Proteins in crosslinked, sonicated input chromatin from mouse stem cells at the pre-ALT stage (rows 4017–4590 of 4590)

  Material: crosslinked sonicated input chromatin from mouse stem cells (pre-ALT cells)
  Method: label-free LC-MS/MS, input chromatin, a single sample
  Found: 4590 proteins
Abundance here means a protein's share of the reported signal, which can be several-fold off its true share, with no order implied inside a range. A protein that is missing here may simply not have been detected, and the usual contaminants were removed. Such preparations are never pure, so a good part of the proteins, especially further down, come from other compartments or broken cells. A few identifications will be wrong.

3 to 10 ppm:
gene,usual location
Acd,nucleus and chromosome
Akr7a2,mitochondrion and Golgi
Aplp2,cell membrane and nucleus
Cenpc,nucleus and chromosome
Clns1a,cytoplasm and cytosol
Coq3,mitochondrion
Dennd4c,cytoplasmic vesicle membrane and cell membrane
Fbp2,cell junction and cytoplasm
FPPCON_ENSBTAP00000024146,
Gpt2,
Heatr6,
Igsf3,membrane
Kat6b,nucleus
Kif14,nucleus and cytoplasm
Map3k20,cytoplasm and nucleus
Mettl2,cytoplasm
Mtg1,mitochondrion
Ntmt1,nucleus
Pex6,cytoplasm and cytosol
Pgap1,endoplasmic reticulum
Pla2g4a,cytoplasm and Golgi
Plekhm1,autolysosome membrane and endosome membrane
Psmd10,cytoplasm and nucleus
St14,membrane
Synj2bp,mitochondrion and cytoplasm
Tia1,nucleus and cytoplasm
Yars2,mitochondrion
Zmym3,nucleus

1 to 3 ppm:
symbol,usual location
2700097O09Rik,
Aar2,
Abcd3,peroxisome
Acacb,mitochondrion
Acad8,mitochondrion
Acap2,endosome membrane and cell membrane
Acss2,cytoplasm and cytosol
Actbl2,cytoplasm and cytoskeleton
Actr5,nucleus
Adgre5,cell membrane and secreted
Adgrv1,cell membrane and cell projection
Adnp2,nucleus
Aebp2,nucleus
Aff1,nucleus
Agap3,cytoplasm
Agpat2,endoplasmic reticulum
Akirin2,nucleus and cytoplasm
Akr1e2,cytoplasm
Alkbh1,nucleus
Alms1,cytoplasm and cytoskeleton
Ankrd10,
Ankrd13a,cell membrane and late endosome
Anxa8,
Aplf,nucleus and chromosome
Appbp2,nucleus and cytoplasm
Arap1,cytoplasm and Golgi
Arhgap19,
Arhgap21,Golgi and cell junction
Arhgdib,cytoplasm and cytosol
Arid1b,nucleus
Arid3a,nucleus and cytoplasm
Arid5b,nucleus
Arl6ip4,nucleus and nucleolus
Arl6ip5,endoplasmic reticulum and cell membrane
Armc9,cytoplasm and cytoskeleton
Atf2,nucleus and cytoplasm
Atox1,
Atp1a3/Atp1a2,cell membrane
Atp1b3,apical cell membrane and basolateral cell membrane
Aup1,endoplasmic reticulum and lipid droplet
Aven,endomembrane system
Baz2b,nucleus
Bbx,nucleus
Bcl9,nucleus
Bloc1s1,mitochondrion and cytoplasm
Bltp3a,
Brwd1,cytoplasm and nucleus
Btf3,cytoplasm and nucleus
Btf3l4,
Cab39l,
Caprin2,cytoplasm and cell membrane
Casp7,cytoplasm and cytosol
Ccdc88a,cell membrane and cytoplasm
Ccnl2,nucleus and nucleoplasm
Cdipt,endoplasmic reticulum and cell membrane
Cdkal1,endoplasmic reticulum
Cecr2,nucleus
Cenph,nucleus and chromosome
Cep170b,cytoplasm and cytoskeleton
Cept1,endoplasmic reticulum and nucleus
Ciao2a,cytoplasm
Cirbp,nucleus and nucleoplasm
Ciz1,
Clk1,nucleus
Cnn2,
Comt,cytoplasm and cell membrane
Cpd,cell membrane
Cutc,cytoplasm and nucleus
Cxadr,cell membrane and basolateral cell membrane
Dalrd3,
Dazl,cytoplasm
Dcaf5,
Dck,nucleus
Dcun1d1,nucleus and cytoplasm
Ddb2,nucleus and chromosome
Def8,
Dipk2a,Golgi and cytoplasmic vesicle
Dnmt3b,nucleus
Dpcd,
Dthd1,
Dtnbp1,cytoplasm and cytoplasmic vesicle membrane
Edem3,endoplasmic reticulum
Ell,nucleus and cajal body
Elmo2,cytoplasm and cytosol
Emb,cell membrane and synapse
Emc3,endoplasmic reticulum
Enc1,nucleus and cytoplasm
Epm2aip1,endoplasmic reticulum
Eps15,cytoplasm and cell membrane
Ercc1,nucleus
Ercc2,nucleus and cytoplasm
Ercc4,nucleus and chromosome
Etnk1,cytoplasm
Exo1,nucleus
Exog,mitochondrion
F3,membrane
Fam111a,nucleus and chromosome
Fam83h,cytoplasm and cytoskeleton
Fam91a1,Golgi and cytoplasmic vesicle
Fbxl18,
Fbxo30,
Fbxo7,cytoplasm and nucleus
Fech,mitochondrion
Fhip1b,
Fhod1,cytoplasm and cytosol
Flywch2,
Foxk2,nucleus and cytoplasm
FPPCON_ENSBTAP00000032840,
FPPCON_Streptavidin,
Fxn,mitochondrion and cytoplasm
G2e3,nucleus and nucleolus
Gabpb1,nucleus
Gm6871,
Gmnn,cytoplasm and nucleus
Gne,cytoplasm and cytosol
Gpam,mitochondrion
Gpatch2,nucleus and nucleolus
Gpatch4,
Gpatch8,
Gpbp1,nucleus
Gpc3,cell membrane
Gpx3/Gpx5,secreted
Gripap1,early endosome membrane and recycling endosome membrane
Grsf1,mitochondrion
Grtp1,
H6pd,endoplasmic reticulum
Hacd3,endoplasmic reticulum
Hars2,mitochondrion
Haspin,nucleus and chromosome
Haus8,cytoplasm and cytoskeleton
Hax1,mitochondrion and endoplasmic reticulum
Hip1r,cytoplasm and perinuclear region
Hmbox1,nucleus and cytoplasm
Hsdl1,mitochondrion
Hspa2,cytoplasm and cytoskeleton
Htatsf1,nucleus and chromosome
Hypk,nucleus and cytoplasm
Ice2,nucleus
Ift25,cell projection and cilium
Ift74,cell projection and cilium
Ipmk,nucleus
Itgav,cell membrane and cell junction
Itgb3bp,nucleus and chromosome
Itpr1,endoplasmic reticulum and cytoplasmic vesicle
Ivd,mitochondrion
Kansl3,nucleus and mitochondrion
Kat2a,nucleus and chromosome
Kcmf1,cytoplasm and late endosome
Kdm1b,nucleus and chromosome
Kdm2b,nucleus and nucleolus
Kdm4b,nucleus
Keap1,cytoplasm and nucleus
Khnyn,
Kidins220,
Klhl42,cytoplasm and cytoskeleton
Lamtor1,lysosome and late endosome membrane
Lamtor2,late endosome membrane and lysosome
Lcmt2,
Lemd3,nucleus
Lnpep,cell membrane and endomembrane system
Lnpk,endoplasmic reticulum
Lrp1,cell membrane and membrane
Lrrc8a,cell membrane and lysosome
Maco1,rough endoplasmic reticulum membrane and nucleus
Mafg,nucleus
Man1a2,Golgi
Man2b1,lysosome
Map7d2,cytoplasm and cytoskeleton
Mapda,
Mark3/Mark1,cell membrane and cell projection
Mcat,mitochondrion
Mcrs1,nucleus and nucleolus
Me1,cytoplasm
Meaf6,nucleus and nucleolus
Mef2d,nucleus
Mex3a,
Mgat2,Golgi
Mideas,
Mier2,nucleus
Mier3,nucleus
Mif4gd,cytoplasm and nucleus
Mmgt1,endoplasmic reticulum and Golgi
Mrgbp,nucleus
Mrm3,mitochondrion
Mterf4,mitochondrion
Mtfr1l,mitochondrion
N4bp2l2,
Nadk,
Nat9,
Ndufb7,mitochondrion
Neil2,nucleus
Ngrn,nucleus and secreted
Nkapd1,
Nmnat1,nucleus and cytoplasm
Nrde2,nucleus and nucleolus
Nsmce1,nucleus and chromosome
Nthl1,nucleus and mitochondrion
Ogfod1,cytoplasm and nucleus
Pafah2,cytoplasm and membrane
Pank4,cytoplasm
Papss1,
Parp12,nucleus and Golgi
Paxip1,nucleus and chromosome
Pced1b/Pced1a,
Pcgf1,nucleus
Pcif1,nucleus
Pdxk,cytoplasm and cytosol
Pepd,
Pgm2l1,cytoplasm and cytosol
Phf12,nucleus
Phf8,nucleus and nucleolus
Pi4ka,cytoplasm and cell membrane
Pik3r2,
Plekha5,
Pms1,
Polg2,mitochondrion
Polr1g,nucleus and nucleolus
Polr2d,nucleus
Polr2j,nucleus
Polr3e,nucleus
Pomgnt1,Golgi
Ppp1r13b/Tp53bp2,cytoplasm and nucleus
Prr14l,
Psmb8,cytoplasm and nucleus
Ptcd2,mitochondrion
QNG1,
Qtrt2,cytoplasm and mitochondrion
R3hcc1l,
Rabepk,cytoplasm and endosome membrane
Rabgef1,cytoplasm and early endosome
Rabl6,nucleus and cytoplasm
Rad54l,nucleus
Rapgef1,
Rasa1,
Rbm15b,nucleus and nucleoplasm
Rbm45,cytoplasm and nucleus
Rbsn,cell membrane and early endosome membrane
Rc3h1,cytoplasm and p-body
Rexo1,nucleus
Rpp25l,nucleus
Rpp40,nucleus and nucleolus
Rsrc1,nucleus and cytoplasm
Rsrc2,
Samd1,nucleus and chromosome
Scaf11,
Scfd2,
Sdf2l1,endoplasmic reticulum
Sdf4,Golgi
Sec24d,
Senp6,nucleus
Sepsecs,cytoplasm
Septin10,cytoplasm and cytoskeleton
Serpine2,secreted and extracellular space
Sesn2,cytoplasm
Sgf29,nucleus
Sh3gl2,cytoplasm and membrane
Sirt5,mitochondrion and cytoplasm
Sirt6,nucleus and chromosome
Siva1,cytoplasm and nucleus
Skp2,cytoplasm and nucleus
Slain2,cytoplasm and cytoskeleton
Slc12a2,basolateral cell membrane
Slc12a4/Slc12a6,cell membrane
Slc25a12,mitochondrion
Slc27a4,endoplasmic reticulum
Slc30a5,Golgi and cytoplasmic vesicle
Slc7a5,apical cell membrane and cell membrane
Smad5/Smad1,cytoplasm and nucleus
Smap2,cytoplasm
Smug1,nucleus
Snx30,early endosome membrane
Sorbs1,cell junction and adherens junction
Spast,membrane and endoplasmic reticulum
Spg7,mitochondrion
Spns1,lysosome
Spry2,cytoplasm and cytoskeleton
Spryd3,
Srp9,cytoplasm
Srpk2,cytoplasm and nucleus
Ss18,nucleus
Ssna1,nucleus and cytoplasm
Stam,cytoplasm and early endosome membrane
Strip1,cytoplasm
Stx6,Golgi and recycling endosome membrane
Styxl2,cytoplasm and myofibril
Sufu,cytoplasm and nucleus
Sult5a1,
Syn1,synapse and Golgi
Synrg,cytoplasm and cytosol
Tab1,cytoplasm and cytosol
Taf4,
Tbc1d22a,
Tbc1d22b,
Tbc1d5,endosome membrane and cytoplasmic vesicle
Tbcel,cytoplasm and cytoskeleton
Tdrd12,
Tepsin,Golgi and cytoplasmic vesicle
Tfap4,
Tfcp2,nucleus
Tfcp2l1,nucleus
Tfeb,nucleus and cytoplasm
Ticrr,nucleus
Timm8a1/Timm8a2,mitochondrion
Timmdc1,mitochondrion
Tlk1,nucleus
Tm7sf3,cell membrane
Tmx2,endoplasmic reticulum and mitochondrion
Tnip1,cytoplasm and nucleus
Topors,nucleus and pml body
Tp53rkb,nucleus
Tradd,nucleus and cytoplasm
Traf2,cytoplasm
Trafd1,
Tram1,endoplasmic reticulum
Trappc1,Golgi and endoplasmic reticulum
Trim2,cytoplasm
Trim27,nucleus and cytoplasm
Trim35,cytoplasm and nucleus
Trim41,cytoplasm and nucleus
Trip11,
Trmt11,cytoplasm
Trmt13,
Tsc22d4,nucleus and cytoplasm
Tsen54,nucleus and nucleolus
Tsfm,mitochondrion
Tulp3,nucleus and cell membrane
Tyw3,
Ube4a,cytoplasm
Ubqln1,nucleus and cytoplasm
Ubr3,membrane
Ubxn4,endoplasmic reticulum and nucleus
Uimc1,nucleus
Uqcc5,mitochondrion
Urah,peroxisome
Usp37,nucleus and chromosome
Vamp3/Vamp2,early endosome membrane and recycling endosome membrane
Vps13d,
Vps33a,cytoplasmic vesicle and late endosome membrane
Vps45,Golgi and endosome membrane
Vps72,nucleus
Wdr20,cytoplasm and nucleus
Wdr35,cytoplasm and cytoskeleton
Wdr44,cytoplasm and cytosol
Wdr47,cytoplasm and cytoskeleton
Yif1a,endoplasmic reticulum and Golgi
Yipf5,Golgi and cytoplasmic vesicle
Yju2b,nucleus
Ythdc2,cytoplasm and perinuclear region
Zbtb17,nucleus
Zc3h10,nucleus
Zc3h7a,
Zc3h8,nucleus
Zcchc10,
Zfp809,nucleus
Zfp825,
Zfp984,
Zfp990,
Zmat2,nucleus
Znf277,nucleus and cytoplasm
Znf280c,nucleus
Znf423,nucleus
Znf518b,nucleus
Znf532,nucleus
Znf609,nucleus
Znf654,nucleus
Zscan26,nucleus
Zswim8,cytoplasm and cytosol
Zyg11b,

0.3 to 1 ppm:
gene,usual location
Abcb8,mitochondrion
Abraxas1,nucleus
Abt1,nucleus and nucleolus
Ap1g2,Golgi and cytoplasmic vesicle membrane
Ap4m1,Golgi and early endosome
Armcx2,mitochondrion
Atrip,nucleus
Bcl10,cytoplasm and membrane raft
Bcl11a,cytoplasm and nucleus
Bicra,nucleus
Brd1,nucleus and chromosome
Bud31,nucleus
Ccnf,nucleus and cytoplasm
Cdc7,nucleus
Cdca7l,cytoplasm and nucleus
Cenpb,nucleus and chromosome
Cnot4,cytoplasm and nucleus
Coa3,mitochondrion
Commd4,cytoplasm and nucleus
Coro2b,cytoplasm and cytoskeleton
Csnk1g2/Csnk1g3,cytoplasm and cell cortex
Dcaf8,nucleus and cytoplasm
Dclre1b,chromosome and telomere
Dctn6,cytoplasm and cytoskeleton
Ddx28,nucleus and mitochondrion
Dnttip1,nucleus
Dph2,
Dus1l,cytoplasm and nucleus
Eif4e2,cytoplasm and p-body
Eipr1,Golgi
Elp6,cytoplasm and nucleus
Fahd2a,mitochondrion
Fan1,nucleus
Fanca,nucleus and cytoplasm
Fibp,nucleus and endomembrane system
Fndc3a,Golgi
Fto,nucleus and cytoplasm
Gbx2,nucleus
Gdf3,secreted and cytoplasm
Glce,Golgi
Gm17067,
Golph3l,Golgi
Gpkow,nucleus
Gstt2,cytoplasm and cytosol
Haus7,cytoplasm and cytoskeleton
Hmg20b,nucleus and chromosome
Hs2st1,Golgi
Ip6k1,cytoplasm and nucleus
Kat2b,nucleus and cytoplasm
Kctd15,nucleus
Kif18a,cell projection and ruffle
Lsm1,cytoplasm and p-body
Lsm5,nucleus
Maea,cytoplasm and nucleus
Marchf6,endoplasmic reticulum
Mbip,nucleus and cytoplasm
Med12,nucleus
Med26,nucleus
Mettl13,cytoplasm and nucleus
Mindy3,nucleus
Mmtag2,
Mocs3,cytoplasm and cytosol
Mphosph6,nucleus and nucleolus
Ncam1,cell membrane
Ndrg3,
Nepro,nucleus and nucleolus
Nf1,nucleus and nucleolus
Nfkb1,cytoplasm and nucleus
Nme6,
Nr2c2,nucleus
Nrbp1,cytoplasm and cell cortex
Nsd3,nucleus and chromosome
Peak1,cytoplasm and cytoskeleton
Phrf1,
Pias1,nucleus and pml body
Plcb4,
Pofut2,endoplasmic reticulum and Golgi
Ppox,mitochondrion
Pus7l,
Pyroxd1,nucleus and cytoplasm
R3hdm1,
Rab12,recycling endosome membrane and lysosome
Rad17,nucleus and chromosome
Rbbp9,
Rfx2,nucleus and cytoplasm
Rmc1,lysosome and late endosome membrane
Rmnd5a,nucleus and nucleoplasm
Rpusd4,mitochondrion and nucleus
Rtel1,nucleus
Sf3b5,nucleus
Shc1,cytoplasm and cell junction
Smpd2,cell membrane
Sorl1,Golgi and endosome membrane
Stxbp3,cytoplasm and cytosol
Surf2,
Tbc1d13,membrane and cytoplasm
Tbpl1,cytoplasm and nucleus
Tfdp1,nucleus and cytoplasm
Tfe3,cytoplasm and cytosol
Tle5,nucleus
Tmem263,membrane
Tmem63b,cell membrane and endoplasmic reticulum
Tppp3,cytoplasm and cytoskeleton
Traip,nucleus and nucleoplasm
Trpc2,membrane
Tsr3,cytoplasm
Ttc13,
Ttc14,
Ubac1,cytoplasm
Ubn2,
Uck1,
Uqcc1,mitochondrion and cytoplasmic vesicle
Uros,cytoplasm and cytosol
Uxs1,Golgi
Vezf1,
Vma22,endosome and lysosome
Vps4a,late endosome membrane and midbody
Wac,nucleus
Ydjc,
Zfp105,
Zfp384,
Znf143,nucleus
Znf318,nucleus
Znf771,nucleus

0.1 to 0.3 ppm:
symbol,usual location
Aida,
Camk1d,cytoplasm and nucleus
Chka,cytoplasm and cytosol
Commd9,nucleus and cytoplasmic vesicle
Dnajc6,cytoplasmic vesicle and clathrin-coated vesicle
Ephb4,cell membrane
Foxp4,nucleus
Fzr1,
Gphn,postsynaptic cell membrane and cell membrane
Gspt2,cytoplasm
Hpdl,mitochondrion
Hycc1,cytoplasm and cytosol
Irf2bp1,nucleus
Lrrc1,cytoplasm and membrane
Maged2,
Mcts1/Mcts2,cytoplasm
Mkln1,cytoplasm and cytosol
Mto1,mitochondrion
Nrm,nucleus
Nt5dc1,
Oplah,cytoplasm and cytosol
Pan3,cytoplasm and p-body
Pcbp4,cytoplasm
Phf20,nucleus
Pus10,nucleus and cytoplasm
Q8C5K5,
Qprt,
Rab3ip,cytoplasm and nucleus
Rbbp8,nucleus and chromosome
Rtn3,endoplasmic reticulum and Golgi
Smarca1,nucleus
Snapc2,nucleus
Stag3,nucleus and chromosome
Tbce,cytoplasm and cytoskeleton
Tdrp,nucleus and cytoplasm
Tpgs1,cytoplasm and cytoskeleton
Trappc9,Golgi and endoplasmic reticulum
Trmt61a,nucleus
Ypel5,nucleus and cytoplasm
Zfhx3,nucleus and cytoplasm
Zswim3,

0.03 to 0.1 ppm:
symbol,usual location
Cradd,cytoplasm and nucleus
Dglucy,mitochondrion
Gcfc2,nucleus and nucleoplasm
Hus1,nucleus and cytoplasm
Minpp1,endoplasmic reticulum and secreted
Mkrn2,cytoplasm and nucleus
Nr2f6,nucleus
Ppp1r9b,cytoplasm and cytoskeleton
Rpp25,nucleus and nucleolus
Scnm1,nucleus and nucleoplasm
Sumf1,endoplasmic reticulum
Zranb3,nucleus and chromosome

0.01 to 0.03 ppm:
gene,usual location
Cnot7,nucleus and cytoplasm